## SDCBP, Syndecan binding protein, Sus scrofa

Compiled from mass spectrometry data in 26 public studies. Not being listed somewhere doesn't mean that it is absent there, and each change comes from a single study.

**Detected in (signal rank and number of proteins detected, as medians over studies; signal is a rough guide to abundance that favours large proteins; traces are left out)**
* sperm | rank 340 of 1800 (1 study)
* sperm | rank 570 of 1700 (1 study)
* pituitary gland | rank 1500 of 6400 (1 study)
* granulosa cells | rank 1200 of 4300 (1 study)
* anterior pituitary cells | rank 1500 of 6400 (1 study)
* cerebral cortex | rank 1400 of 4600 (1 study)
* skeletal muscle | rank 1100 of 3000 (1 study)
* pancreatic ductal organoids | rank 2100 of 8300 (1 study)
* lung | rank 1600 of 4200 (2 studies, 1200 to 2000)
* airway leukocytes | rank 1200 of 2400 (1 study)
* caudate nucleus | rank 1800 of 5100 (1 study)
* pancreas | rank 2100 of 6000 (1 study)
* lung upper lobe | rank 1500 of 2900 (1 study)
* lung lower lobe | rank 1600 of 3200 (1 study)
* artery | rank 1300 of 2100 (1 study)
* peripheral blood mononuclear cells | rank 1600 of 2800 (1 study)
* lung | rank 2000 of 4600 (1 study)
* IPEC-J2 cells | rank 1400 of 2000 (1 study)
* left atrium | rank 2400 of 5200 (1 study)
* longissimus dorsi muscle | rank 2700 of 5100 (1 study)
* right atrium | rank 2800 of 5200 (1 study)
* endometrium | rank 2900 of 5100 (1 study)
* left ventricle | rank 2900 of 5000 (1 study)
* cecum | rank 2400 of 3500 (1 study)
* liver | rank 3200 of 5600 (1 study)
* right ventricle | rank 3100 of 5000 (1 study)

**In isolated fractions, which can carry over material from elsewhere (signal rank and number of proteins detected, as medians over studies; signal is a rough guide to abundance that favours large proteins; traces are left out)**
* milk, extracellular vesicles | rank 40 of 280 (1 study)
* seminal plasma, extracellular vesicles | rank 100 of 1500 (4 studies, 84 to 240)

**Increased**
* 6 months vs 0 months old, small-body Lijiang pigs, in longissimus dorsi muscle of small-body Lijiang pigs: 1.6× (n=3)